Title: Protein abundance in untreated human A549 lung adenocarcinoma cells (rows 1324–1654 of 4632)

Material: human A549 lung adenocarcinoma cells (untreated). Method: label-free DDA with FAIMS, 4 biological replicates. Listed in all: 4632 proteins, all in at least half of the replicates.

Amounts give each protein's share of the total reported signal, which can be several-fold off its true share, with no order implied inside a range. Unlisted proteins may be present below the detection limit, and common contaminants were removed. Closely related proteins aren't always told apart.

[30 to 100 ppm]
symbol,protein_name
ABHD14B,Putative protein-lysine deacylase ABHD14B
ACADM,"Medium-chain specific acyl-CoA dehydrogenase, mitochondrial"
ACOT1,Acyl-coenzyme A thioesterase 1
ACTG1,"Actin, cytoplasmic 2"
ADD1,Alpha-adducin
ADPGK,ADP-dependent glucokinase
AFG3L2,Mitochondrial inner membrane m-AAA protease component AFG3L2
AGFG1,Arf-GAP domain and FG repeat-containing protein 1
AK1,Adenylate kinase isoenzyme 1
AK3,"GTP:AMP phosphotransferase AK3, mitochondrial"
ALDOC,Fructose-bisphosphate aldolase C
ANK2,Ankyrin-2
AP1B1,AP-1 complex subunit beta-1
AP1M1,AP-1 complex subunit mu-1
AP3D1,AP-3 complex subunit delta-1
AP3M1,AP-3 complex subunit mu-1
APEH,Acylamino-acid-releasing enzyme
AQR,RNA helicase aquarius
ARL1,ADP-ribosylation factor-like protein 1
ARL2,ADP-ribosylation factor-like protein 2
ARPC1A,Actin-related protein 2/3 complex subunit 1A
ASCC3,Activating signal cointegrator 1 complex subunit 3
ATP1B1,Sodium/potassium-transporting ATPase subunit beta-1
ATP2B1,Plasma membrane calcium-transporting ATPase 1
ATP5MK,"ATP synthase F(0) complex subunit k, mitochondrial"
ATP6V1C1,V-type proton ATPase subunit C 1
ATP6V1E1,V-type proton ATPase subunit E 1
ATXN10,Ataxin-10
BAG2,BAG family molecular chaperone regulator 2
BAG6,Large proline-rich protein BAG6
BAZ1B,Tyrosine-protein kinase BAZ1B
BID,BH3-interacting domain death agonist
BLMH,Bleomycin hydrolase
BPNT1,"3'(2'),5'-bisphosphate nucleotidase 1"
BSG,Basigin
BYSL,Bystin
BZW2,eIF5-mimic protein 1
C3,Complement C3
CARHSP1,Calcium-regulated heat-stable protein 1
CBX5,Chromobox protein homolog 5
CCDC6,Coiled-coil domain-containing protein 6
CD47,Leukocyte surface antigen CD47
CDC45,Cell division control protein 45 homolog
CFL2,Cofilin-2
CHD3,Chromodomain-helicase-DNA-binding protein 3
CLINT1,Clathrin interactor 1
CLIP1,CAP-Gly domain-containing linker protein 1
CLPX,"ATP-dependent clpX-like chaperone, mitochondrial"
CMAS,N-acylneuraminate cytidylyltransferase
CNTN1,Contactin-1
COLGALT1,Procollagen galactosyltransferase 1
COMT,Catechol O-methyltransferase
COPS8,COP9 signalosome complex subunit 8
COX5A,"Cytochrome c oxidase subunit 5A, mitochondrial"
CPOX,"Oxygen-dependent coproporphyrinogen-III oxidase, mitochondrial"
CPSF6,Cleavage and polyadenylation specificity factor subunit 6
CPSF7,Cleavage and polyadenylation specificity factor subunit 7
CPT1A,"Carnitine O-palmitoyltransferase 1, liver isoform"
CTBP2,C-terminal-binding protein 2
CTNNB1,Catenin beta-1
CTSZ,Cathepsin Z
CUL3,Cullin-3
CUL4A,Cullin-4A
CUL4B,Cullin-4B
CUTA,Protein CutA
CYCS,Cytochrome c
CYFIP1,Cytoplasmic FMR1-interacting protein 1
DBNL,Drebrin-like protein
DDX24,ATP-dependent RNA helicase DDX24
DDX47,Probable ATP-dependent RNA helicase DDX47
DDX52,Probable ATP-dependent RNA helicase DDX52
DDX56,Probable ATP-dependent RNA helicase DDX56
DECR1,"2,4-dienoyl-CoA reductase [(3E)-enoyl-CoA-producing], mitochondrial"
DENR,Density-regulated protein
DHX29,ATP-dependent RNA helicase DHX29
DIABLO,Diablo IAP-binding mitochondrial protein
DIS3,Exosome complex exonuclease RRP44
DLAT,"Dihydrolipoyllysine-residue acetyltransferase component of pyruvate dehydrogenase complex, mitochondrial"
DNAAF5,Dynein axonemal assembly factor 5
DNAJB11,DnaJ homolog subfamily B member 11
DNM1,Dynamin-1
DNMT1,DNA (cytosine-5)-methyltransferase 1
DUSP3,Dual specificity protein phosphatase 3
DYNC1LI2,Cytoplasmic dynein 1 light intermediate chain 2
DYNLRB1,Dynein light chain roadblock-type 1
ECI1,"Enoyl-CoA delta isomerase 1, mitochondrial"
EDF1,Endothelial differentiation-related factor 1
EHD4,EH domain-containing protein 4
EIF1,Eukaryotic translation initiation factor 1
EIF4E,Eukaryotic translation initiation factor 4E
ELP1,Elongator complex protein 1
EMC7,Endoplasmic reticulum membrane protein complex subunit 7
EPPK1,Epiplakin
EPS8L2,Epidermal growth factor receptor kinase substrate 8-like protein 2
ERMP1,Endoplasmic reticulum metallopeptidase 1
ESYT2,Extended synaptotagmin-2
ETHE1,"Persulfide dioxygenase ETHE1, mitochondrial"
EXOC5,Exocyst complex component 5
FADS2,Acyl-CoA 6-desaturase
FAM50A,Protein FAM50A
FDFT1,Squalene synthase
FKBP2,Peptidyl-prolyl cis-trans isomerase FKBP2
FKBP5,Peptidyl-prolyl cis-trans isomerase FKBP5
FNTA,Protein farnesyltransferase/geranylgeranyltransferase type-1 subunit alpha
FTL,Ferritin light chain
GBF1,Golgi-specific brefeldin A-resistance guanine nucleotide exchange factor 1
GGH,Gamma-glutamyl hydrolase
GGT1,Glutathione hydrolase 1 proenzyme
GPRC5A,Retinoic acid-induced protein 3
GRB2,Growth factor receptor-bound protein 2
GRPEL1,"GrpE protein homolog 1, mitochondrial"
GSDME,Gasdermin-E
GSTK1,Glutathione S-transferase kappa 1
H1-10,Histone H1.10
HADH,"Hydroxyacyl-coenzyme A dehydrogenase, mitochondrial"
HAT1,Histone acetyltransferase type B catalytic subunit
HDAC1,Histone deacetylase 1
HERC4,Probable E3 ubiquitin-protein ligase HERC4
HINT2,Adenosine 5'-monophosphoramidase HINT2
HMGB2,High mobility group protein B2
HNRNPH2,Heterogeneous nuclear ribonucleoprotein H2
HNRNPLL,Heterogeneous nuclear ribonucleoprotein L-like
HPCAL1,Hippocalcin-like protein 1
HSD17B11,Estradiol 17-beta-dehydrogenase 11
HSDL2,Hydroxysteroid dehydrogenase-like protein 2
HSPA4L,Heat shock 70 kDa protein 4L
HSPB8,Heat shock protein beta-8
IDH3G,"Isocitrate dehydrogenase [NAD] subunit gamma, mitochondrial"
IKBIP,Inhibitor of nuclear factor kappa-B kinase-interacting protein
ILVBL,2-hydroxyacyl-CoA lyase 2
INTS3,Integrator complex subunit 3
IPO8,Importin-8
ITPR3,"Inositol 1,4,5-trisphosphate-gated calcium channel ITPR3"
KIF23,Kinesin-like protein KIF23
KLC1,Kinesin light chain 1
LAMA5,Laminin subunit alpha-5
LIMCH1,LIM and calponin homology domains-containing protein 1
LMCD1,LIM and cysteine-rich domains protein 1
LRRC47,Leucine-rich repeat-containing protein 47
LSM14A,Protein LSM14 homolog A
LSM4,U6 snRNA-associated Sm-like protein LSm4
LUC7L2,Putative RNA-binding protein Luc7-like 2
LZIC,Protein LZIC
MAOA,Amine oxidase [flavin-containing] A
MAP2K1,Dual specificity mitogen-activated protein kinase kinase 1
MBOAT7,Membrane-bound acylglycerophosphatidylinositol O-acyltransferase MBOAT7
MCTS1,Malignant T-cell-amplified sequence 1
MCU,"Calcium uniporter protein, mitochondrial"
ME2,"NAD-dependent malic enzyme, mitochondrial"
MEMO1,Protein MEMO1
METAP1,Methionine aminopeptidase 1
MFGE8,Lactadherin
MID1,E3 ubiquitin-protein ligase Midline-1
MIX23,Protein MIX23
MLEC,Malectin
MMS19,MMS19 nucleotide excision repair protein homolog
MPRIP,Myosin phosphatase Rho-interacting protein
MRPL41,Large ribosomal subunit protein mL41
MRPL43,Large ribosomal subunit protein mL43
MRPL45,Large ribosomal subunit protein mL45
MRPS22,Small ribosomal subunit protein mS22
MRPS23,Small ribosomal subunit protein mS23
MRPS27,Small ribosomal subunit protein mS27
MRPS7,Small ribosomal subunit protein uS7m
MYADM,Myeloid-associated differentiation marker
MYH11,Myosin-11
MYH14,Myosin-14
NAA10,N-alpha-acetyltransferase 10
NAGK,N-acetyl-D-glucosamine kinase
NCAPH,Condensin complex subunit 2
NCKIPSD,NCK-interacting protein with SH3 domain
NCLN,BOS complex subunit NCLN
NCOR1,Nuclear receptor corepressor 1
NCSTN,Nicastrin
NDRG3,Protein NDRG3
NDUFA10,"NADH dehydrogenase [ubiquinone] 1 alpha subcomplex subunit 10, mitochondrial"
NDUFA4,Cytochrome c oxidase subunit NDUFA4
NDUFB10,NADH dehydrogenase [ubiquinone] 1 beta subcomplex subunit 10
NDUFV2,"NADH dehydrogenase [ubiquinone] flavoprotein 2, mitochondrial"
NELFB,Negative elongation factor B
NENF,Neudesin
NIPSNAP1,Protein NipSnap homolog 1
NLRP2,"NACHT, LRR and PYD domains-containing protein 2"
NOC2L,Nucleolar complex protein 2 homolog
NOP53,Ribosome biogenesis protein NOP53
NSA2,Ribosome biogenesis protein NSA2 homolog
NTPCR,Cancer-related nucleoside-triphosphatase
NUDT21,Cleavage and polyadenylation specificity factor subunit 5
NUP50,Nuclear pore complex protein Nup50
NUP85,Nuclear pore complex protein Nup85
OCIAD2,OCIA domain-containing protein 2
PAPSS1,Bifunctional 3'-phosphoadenosine 5'-phosphosulfate synthase 1
PARN,Poly(A)-specific ribonuclease PARN
PBDC1,Protein PBDC1
PCYT1A,Choline-phosphate cytidylyltransferase A
PDLIM7,PDZ and LIM domain protein 7
PDS5A,Sister chromatid cohesion protein PDS5 homolog A
PEA15,Astrocytic phosphoprotein PEA-15
PGM3,Phosphoacetylglucosamine mutase
PIN4,Peptidyl-prolyl cis-trans isomerase NIMA-interacting 4
PLAA,Phospholipase A-2-activating protein
PLCB3,"1-phosphatidylinositol 4,5-bisphosphate phosphodiesterase beta-3"
PLD3,5'-3' exonuclease PLD3
PLOD1,"Procollagen-lysine,2-oxoglutarate 5-dioxygenase 1"
PNN,Pinin
PNPO,Pyridoxine-5'-phosphate oxidase
POLD3,DNA polymerase delta subunit 3
POLR2A,DNA-directed RNA polymerase II subunit RPB1
POLR2B,DNA-directed RNA polymerase II subunit RPB2
PPIF,"Peptidyl-prolyl cis-trans isomerase F, mitochondrial"
PPIL1,Peptidyl-prolyl cis-trans isomerase-like 1
PPL,Periplakin
PPME1,Protein phosphatase methylesterase 1
PPP1R7,Protein phosphatase 1 regulatory subunit 7
PPP5C,Serine/threonine-protein phosphatase 5
PPP6R3,Serine/threonine-protein phosphatase 6 regulatory subunit 3
PREP,Prolyl endopeptidase
PRKAR1A,cAMP-dependent protein kinase type I-alpha regulatory subunit
PRKAR2A,cAMP-dependent protein kinase type II-alpha regulatory subunit
PRP4K,Serine/threonine-protein kinase PRP4 homolog
PRPF3,U4/U6 small nuclear ribonucleoprotein Prp3
PRPF31,U4/U6 small nuclear ribonucleoprotein Prp31
PRPF40A,Pre-mRNA-processing factor 40 homolog A
PRPS2,Ribose-phosphate pyrophosphokinase 2
PSMD10,26S proteasome non-ATPase regulatory subunit 10
PSMD9,26S proteasome non-ATPase regulatory subunit 9
PSMF1,Proteasome inhibitor PI31 subunit
PSPC1,Paraspeckle component 1
PSPH,Phosphoserine phosphatase
PTBP3,Polypyrimidine tract-binding protein 3
PTMA,Prothymosin alpha
PTPN1,Tyrosine-protein phosphatase non-receptor type 1
PUS7,Pseudouridylate synthase 7 homolog
PXN,Paxillin
QDPR,Dihydropteridine reductase
RAB1B,Ras-related protein Rab-1B
RAB32,Ras-related protein Rab-32
RACGAP1,Rac GTPase-activating protein 1
RAE1,mRNA export factor RAE1
RBM10,RNA-binding protein 10
RBM28,RNA-binding protein 28
RBM3,RNA-binding protein 3
RBMX,"RNA-binding motif protein, X chromosome"
RCN2,Reticulocalbin-2
RDH11,Retinol dehydrogenase 11
REEP5,Receptor expression-enhancing protein 5
RFC3,Replication factor C subunit 3
RFC5,Replication factor C subunit 5
RHEB,GTP-binding protein Rheb
RIC8A,Chaperone Ric-8A
RPA3,Replication protein A 14 kDa subunit
RPS24,Small ribosomal subunit protein eS24
RPS26,Small ribosomal subunit protein eS26
RPS6KA3,Ribosomal protein S6 kinase alpha-3
RRAGA,Ras-related GTP-binding protein A
RRAS,Ras-related protein R-Ras
RRP1B,Ribosomal RNA processing protein 1 homolog B
RSU1,Ras suppressor protein 1
S100A6,Protein S100-A6
SACM1L,Phosphatidylinositol-3-phosphatase SAC1
SAR1A,Small COPII coat GTPase SAR1A
SART1,U4/U6.U5 tri-snRNP-associated protein 1
SCARB2,Lysosome membrane protein 2
SEC22B,Vesicle-trafficking protein SEC22b
SEC61A1,Protein transport protein Sec61 subunit alpha isoform 1
SEPTIN11,Septin-11
SH3KBP1,SH3 domain-containing kinase-binding protein 1
SHMT1,"Serine hydroxymethyltransferase, cytosolic"
SIN3A,Paired amphipathic helix protein Sin3a
SKIC8,Superkiller complex protein 8
SLC1A4,Neutral amino acid transporter A
SLC25A6,ADP/ATP translocase 3
SLC29A1,Equilibrative nucleoside transporter 1
SLC38A2,Sodium-coupled neutral amino acid symporter 2
SNRNP40,U5 small nuclear ribonucleoprotein 40 kDa protein
SNRPE,Small nuclear ribonucleoprotein E
SNRPF,Small nuclear ribonucleoprotein F
SNW1,SNW domain-containing protein 1
SNX2,Sorting nexin-2
SNX3,Sorting nexin-3
SPCS2,Signal peptidase complex subunit 2
SPTLC1,Serine palmitoyltransferase 1
SRP14,Signal recognition particle 14 kDa protein
SRPRB,Signal recognition particle receptor subunit beta
STOM,Stomatin
STUB1,E3 ubiquitin-protein ligase CHIP
SUCLG1,"Succinate--CoA ligase [ADP/GDP-forming] subunit alpha, mitochondrial"
SUGP2,SURP and G-patch domain-containing protein 2
SYMPK,Symplekin
SYPL1,Synaptophysin-like protein 1
TAGLN,Transgelin
TBCC,Tubulin-specific chaperone C
TBRG4,FAST kinase domain-containing protein 4
TGFBI,Transforming growth factor-beta-induced protein ig-h3
TIAL1,Nucleolysin TIAR
TIMM44,Mitochondrial import inner membrane translocase subunit TIM44
TIPRL,TIP41-like protein
TKFC,Triokinase/FMN cyclase
TMCO1,Calcium load-activated calcium channel
TMSB4X,Thymosin beta-4
TMX1,Thioredoxin-related transmembrane protein 1
TMX2,Thioredoxin-related transmembrane protein 2
TNKS1BP1,182 kDa tankyrase-1-binding protein
TNPO3,Transportin-3
TOMM34,Mitochondrial import receptor subunit TOM34
TPD52,Tumor protein D52
TRMT10C,tRNA methyltransferase 10 homolog C
TSR1,Pre-rRNA-processing protein TSR1 homolog
TST,Thiosulfate sulfurtransferase
TUBB4A,Tubulin beta-4A chain
TWF1,Twinfilin-1
TYRP1,"5,6-dihydroxyindole-2-carboxylic acid oxidase"
UAP1,UDP-N-acetylhexosamine pyrophosphorylase
UBA3,NEDD8-activating enzyme E1 catalytic subunit
UCHL5,Ubiquitin carboxyl-terminal hydrolase isozyme L5
UFD1,Ubiquitin recognition factor in ER-associated degradation protein 1
UFL1,E3 UFM1-protein ligase 1
URI1,Unconventional prefoldin RPB5 interactor 1
UTP4,U3 small nucleolar RNA-associated protein 4 homolog
VAPA,Vesicle-associated membrane protein-associated protein A
VAPB,Vesicle-associated membrane protein-associated protein B/C
VPS13C,Intermembrane lipid transfer protein VPS13C
VPS4B,Vacuolar protein sorting-associated protein 4B
VTA1,Vacuolar protein sorting-associated protein VTA1 homolog
WASF2,Actin-binding protein WASF2
WDR12,Ribosome biogenesis protein WDR12
XPO5,Exportin-5
ZC3H15,Zinc finger CCCH domain-containing protein 15
ZMPSTE24,CAAX prenyl protease 1 homolog
ZNF326,DBIRD complex subunit ZNF326
ZPR1,Zinc finger protein ZPR1